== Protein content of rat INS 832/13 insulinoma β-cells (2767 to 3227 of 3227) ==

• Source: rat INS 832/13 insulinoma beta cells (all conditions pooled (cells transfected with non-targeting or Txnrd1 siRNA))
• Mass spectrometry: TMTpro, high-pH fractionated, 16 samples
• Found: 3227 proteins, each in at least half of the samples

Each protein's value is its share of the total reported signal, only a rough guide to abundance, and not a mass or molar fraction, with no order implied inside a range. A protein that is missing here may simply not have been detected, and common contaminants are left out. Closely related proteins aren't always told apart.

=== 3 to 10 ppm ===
symbol	accession
Aadat	Q64602
Abcb9/Abcb1	Q9QYJ4
Abhd10	Q5I0K5
Abhd5	Q6QA69
Ada	Q920P6
Akirin2	Q25C79
Akr1c15	D3ZF77
Aktip	Q5FVH4
Alas1	P13195
Alcam	O35112
Aldh4a1	P0C2X9
Alpl	P08289
Als2	P0C5Y8
Amacr	P70473
Apc	P70478
Arhgap27	Q6TLK4
Arl14ep	Q5FVK8
Arnt2/Arnt	Q78E60
Ass1	P09034
Atat1	Q6MG11
Atf2	Q00969
Atp1b3	Q63377
Atrn	Q99J86
Atxn3	O35815
B4galt6	O88419
Bod1	Q6AYJ2
Borcs6	Q66H43
Ca5b	Q66HG6
Cacfd1	D4A9I3
Casp6	O35397
Ccdc51	Q5PPN7
Cdk11b	P46892
Cdyl	Q6AYK9
Cept1	Q6AXM5
Cfap20	Q499T7
Chac2	Q641Z5
Chn1	P30337
Chtf8	P0C6T1
Cib1	Q9R010
Clic5	Q9EPT8
Cln8	Q6AYM9
Coa8	Q32Q90
Cobl	D3ZUI5
Cpsf4	Q5FVR7
Crcp	Q8VHM6
Crem	Q03061
Cry2	Q923I8
Cul7	D3ZEF4
Cyb5r1	Q5EB81
Cyb5r4	Q68EJ0
Cyp4v2	A2RRT9
Cyth3	P97696
Dapk3	O88764
Dennd5a	G3V7Q0
Dhrs4	Q8VID1
Dhx40	Q5XI69
Diaph3	F1LVW7
Dlgap3	P97838
Dlgap4	P97839
Dnmbp	M0R4F8
Dstyk	Q6XUX2
Dtnb	P84060
Dym	B4F766
Dync2li1	Q6AY43
Enpp1	Q924C3
Entpd6	Q9ER31
Epb41l5/Epb41l4b	Q5FVG2
F3	P42533
Fam210a	Q5XIJ4
Fars2	Q6AYQ3
Frmd8	Q5U2R3
Fsaf1	Q3KRF3
G6pc3	Q6AZ83
Gabra3	P20236
Gamt	P10868
Gmeb2	O88873
Gna12	Q63210
Gnai1	P10824
Golga7	Q6AYQ1
Gorasp1	O35254
Gpcpd1	Q80VJ4
Gpn3	Q6R518
Grtp1	Q4QQU7
Gys1	A2RRU1
Hap1	P54256
Hcn4	Q9JKA7
Hdac4	Q99P99
Hmgcr	P51639
Hmox1	P06762
Hnf1a	P15257
Homer2	O88801
Hpse	Q71RP1
Hsd17b8	Q6MGB5
Hspa1b/Hspa1a	P0DMW1
Ift22	Q5FVJ7
Ing3	Q498T3
Inpp4a	Q62784
Inpp4b	Q9QWG5
Ireb2	Q62751
Jdp2	Q78E65
Kat5	Q99MK2
Kat6a	Q5TKR9
Kat8	Q5XI06
Kctd1	Q8R4G8
Kctd10	Q7TPL3
Kctd5	B5DEL1
Kdelr1	Q569A6
Klhdc2	Q3KRE6
Lgals8	Q62665
Lrif1	Q499M7
Lrrc57	Q5FVI3
Lrrc8a	Q4V8I7
Lrrc8d	Q5U308
Maco1	Q4V7D3
Magi1	Q4L1J4
Man2c1	P21139
Map4k3	Q924I2
Mapkap1	Q6AYF1
Marf1	Q8VIG2
Mcl1	Q9Z1P3
Med20	Q5XIE9
Med4	Q561Q8
Men1	Q9WVR8
Mest	Q6P5P5
Micall1	D3ZQL6
Mid1	P82458
Mlh1	P97679
Mob4	Q9QYW3
Mpp7	Q5U2Y3
Mrs2	Q9ET09
Mt-nd2	P11662
Mtmr6	A0A0G2JXT6
Mtrr	Q498R1
Nadk2	Q1HCL7
Nefh	P16884
Nfat5	D3ZGB1
Niban1	Q9ESN0
Nptxr	O35764
Nr2f2	O09018
Nr2f6	O09017
Orc3	Q4R180
Pank4	Q923S8
Parg	Q9QYM2
Parm1	Q6P9X9
Pex5l	Q925N3
Pfkfb3	O35552
Phldb1	Q63312
Pik3r2	Q63788
Pip5k1b	Q5CZZ9
Plekhg5	Q6RFZ7
Plekhh3	Q3B7L1
Plod1	Q63321
Podxl	Q9WTQ2
Polr3c	Q5XIL3
Pomgnt1	Q5XIN7
Ppfia4	Q91Z80
Prkci	F1M7Y5
Prmt7	Q5U4E8
Psrc1	Q3KR66
Ptpn9	Q641Z2
Ptprn	Q63259
Pttg1	P97613
Pwwp3a	B1H224
Q4V7D8	Q4V7D8
Q505I4	Q505I4
Q6AY72	Q6AY72
Q6MG12	Q6MG12
Rabepk	Q4V8F4
Rai14	Q5U312
Rapgef2	F1M386
Rce1	B0BMW8
Reep4	Q4QQW1
Rere	Q62901
Rnf13	Q66HG0
Rnf187	D3Z8N2
Rnpc3	Q4G055
Rogdi	Q4V7D2
Rpusd4	Q4QQT0
Rrp8	Q5U4F0
Rsl24d1	Q6P6G7
Scamp4	Q9ET20
Scn3b	Q9JK00
Scrn2	Q6AYR8
Sdc4	P34901
Secisbp2	Q9QX72
Selenok	P59798
Sgip1	P0DJJ3
Sh2b1	Q62985
Sh2b2	Q9Z200
Shc1	Q5M824
Shroom2	Q7TP36
Sigirr	Q4V892
Sirpa	P97710
Sirt5	Q68FX9
Slc15a4	O09014
Slc25a16	P16261
Slc25a22	A0A0G2K5L2
Slc35b1	Q6V7K3
Slc39a6	Q4V887
Slc4a8/Slc4a10	Q6RVG2
Slit1	O88279
Smad1	P97588
Smim12	D4ACP2
Smim7	B0BN70
Smug1	Q811Q1
Snap91	Q05140
Snx17	Q6AYS6
Spryd7	Q5M7T2
Srebf1	P56720
St3gal6	P61943
Stx18	Q68FW4
Syngr1	Q62876
Tada1	Q5BJQ7
Tada3	Q4V8F5
Taf9	Q5BKE0
Tarbp2	Q3SWU0
Tax1bp3	Q4QQV1
Tbc1d12	M0R7T9
Tbc1d14	Q5CD77
Tcn2	Q9R0D6
Tdp1	Q4G056
Tdp2	Q3T1H5
Tefm	Q4KM51
Thtpa	Q8CGV7
Timeless	Q9Z2Y1
Timm10b	Q9R1B1
Timm17a	O35092
Timm9	Q9WV97
Tmem120a	Q5HZE2
Tmem168	Q5PQM0
Tmem192	Q5U1Y0
Tmem248	Q6AY76
Tmem41b	Q5FVN2
Tnr	Q05546
Trappc1	Q2KMM2
Trim26	P62603
Trim35	Q5RKG6
Trmt61a	Q6AY46
Tsc1	Q9Z136
Tsen2	Q5M954
Ttc3	D3ZSP7
Ttc39b	D3ZC96
Ttl	Q9QXJ0
Ube2l6	Q4V8J2
Ucp2/Ucp3	P56500
Usp1	Q569C3
Usp16	Q2KJ09
Usp30	D3ZPG5
Usp42	D3ZU96
Vav1	P54100
Vldlr	P98166
Wdr89	Q5FVP5
Yipf5	Q5XID0
Zcchc2	Q498S6
Zcrb1	Q499V6
Zdhhc5	Q2THW7
Zfand5	B5DF11
Znf22	Q9ERU2
Znf24	Q7TNK3

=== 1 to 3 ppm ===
gene name	accession
Abcc1	Q8CG09
Ache	P37136
Adap2	Q9JK15
Adcy6	Q03343
Ahi1	Q6DTM3
Amd1	P17708
Ap5b1	D3ZVB0
Arl6ip6	Q68FV2
Atf6	G3V909
Atp2c2	Q8R4C1
Atxn1	Q63540
Bfar	Q5PQN2
Bin3	Q68FW8
Cacna1s/Cacna1c/Cacna1d	Q02485
Calcoco1	Q66HR5
Card9	Q9EPY0
Ccdc127	Q6PEB9
Cd99l2	Q8R1R5
Cdk16	Q63686
Cdk5rap2	Q9JLH5
Cds1	O35052
Cenpi	Q63517
Clybl	Q5I0K3
Cpn1	Q9EQV8
Crot	P11466
Ctnnd2	O35116
Cyp4f5	P51870
Ddx59	Q66HG7
Decr2	Q9Z2M4
Dph2	Q568Y2
Eif2ak3	Q9Z1Z1
Elmo3	Q499U2
Esrrg	P62510
Fastkd2	Q5M7V7
Fbxw8	P0DL28
Fdft1	Q02769
Foxo1	G3V7R4
Fut11	Q68FV3
Gata4	P46152
Ggnbp2	Q6GVH5
Gmeb1	Q9QUZ8
Gmppa	Q5XIC1
Gpam	P97564
Grb14	O88900
Hace1	D3ZBM7
Hnf4a	P22449
Homer1	Q9Z214
Hsd17b7	Q62904
Il6st	P40190
Ip6k2	Q9R0U1
Irf2bpl	Q5EIC4
Itgb3bp	Q5U1Z7
Kank2	D3ZD05
Kcnh2/Kcnh7	O08962
Kidins220	Q9EQG6
Kif18b	Q4KLL9
Kif21b	F1M5N7
Klhl25	Q4KLM4
Kpna5	Q56R16
Lin54	Q641Z1
Lrrc14	Q569B5
Lurap1l	Q5BJW5
Map2k5	Q62862
Mast1	Q810W7
Mblac1	Q6AYD1
Mctp1	D4ABL6
Mgat2	Q09326
Mterf2	Q5XIE2
Mtmr12	Q5FVM6
Ndst1	Q02353
Ndufaf7	Q5XI79
Ngef	Q5BKC9
Ngrn	Q3T1H2
Nlgn2	Q62888
Nr2c2	P55094
P3h1	Q9R1J8
Pals1	B4F7E7
Pcca	P14882
Pcsk6	Q63415
Pdss2	Q5U2R1
Phactr2	P62025
Phf10	Q4V7A6
Pip4k2a	Q9R0I8
Pkia	P63249
Pkib	P27775
Pkp2	F1M7L9
Pnpla2	P0C548
Prelid3b	Q6P9U4
Psen1	P97887
Ptgr1	P97584
Ptprs	Q64605
Q5XII8	Q5XII8
Q642A4	Q642A4
Q6P6G2	Q6P6G2
Rbl2	O55081
Retreg1	Q5FVM3
Rfx2	B2GV50
Rimbp2	Q9JIR1
Rims3	Q9JIR3
Ring1	Q6MGB6
Rnf10	Q5XI59
Rtn2	Q6WN19
Rxrb/Rxrg	P49743
Scrn1	Q6AY84
Sec14l2	Q99MS0
Sidt2	D3ZEH5
Ska3	B2GUZ2
Slc16a1	P53987
Slc17a5	Q5Q0U0
Slc25a40	Q498U3
Slc25a42	P0C546
Slc41a3	Q3SWT5
Slc44a1	Q8VII6
Slc6a6	P31643
Snx16	P57769
Spata2	Q66HP6
Srgap2	D4A208
Sting1	F1M391
Stk11	D4AE59
Sult2b1	Q29YR5
Supt20h	Q66HC7
Syt13	Q925B5
Tanc2	F1LTE0
Tbcel	Q5PQJ7
Tent2	Q5U315
Tfpt	Q9JMG6
Thyn1	Q6P3E0
Timmdc1	Q6AY94
Tle4	Q07141
Tmem186	Q4KLZ1
Tmod1	P70567
Tp53	P10361
Tppp3	Q5PPN5
Trafd1	Q99MM4
Ubxn2b	P0C627
Uhmk1	Q63285
Unc5a	O08721
Unc5c	Q761X5
Unc5d	F1LW30
Vars2	Q6MG21
Vma12	Q5BK13
Xylt1	Q9EPI1
Zfyve26	D4A8G9

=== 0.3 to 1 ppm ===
gene name	protein id
Adam17	Q9Z1K9
Adarb2	P97616
Adgrg1	Q8K3V3
Ap4m1	Q2PWT8
Bud13	Q4QQU1
Crp	P48199
Daxx	Q8VIB2
Dctd	Q5M9G0
Dcun1d3	Q4V8B2
Eepd1	Q5XI74
Enpp2	Q64610
Esrra	Q5QJV7
Fat3	Q8R508
Fem1a	Q4V890
Foxm1	P97691
Gon4l	Q535K8
Gtpbp3	Q5PQQ1
Ift56	Q5U2N8
Ift81	P83829
L3mbtl2	Q3MIF2
Lipe	P15304
Lpp	Q5XI07
Map3k11	Q66HA1
Mgll	Q8R431
Nadsyn1	Q812E8
Nfyc	Q62725
Nkx6-1	O35762
Nol12	Q5D1Z3
Nsg2	Q3KR51
Ophn1	P0CAX5
Orc1	Q80Z32
Osbpl1a	Q8K4M9
Oscp1	Q4QQS3
Padi2	P20717
Q5BK24	Q5BK24
Senp2	Q9EQE1
Sirt7	B2RZ55
Slc12a5	Q63633
Slc35a3	Q6AXR5
Sytl5	Q812E4
Tbc1d2	B5DFA1
Tm7sf3	Q5FVF4
Trmu	B1WC37
Zbtb8a	B1WBU4
Znf143/Znf76	Q5XIU2

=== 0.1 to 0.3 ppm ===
gene name	protein id
Arrdc1	B0BNL6
Bscl2	Q5FVJ6
Clvs1	A6JFQ6
Dgkq	D3ZEY4
Mtfr2	B0K035
Ppp1r1b	Q6J4I0
Rab27b	Q99P74
Ulk3	D3ZHP7
Wdr83	Q5BLX8
Znf667	Q5MYW4

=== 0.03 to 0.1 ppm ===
symbol	accession
Cacul1	Q5XI53
Prr5	Q5FVG6
Slc18a1	Q01818
Slc35f6	Q5RKH7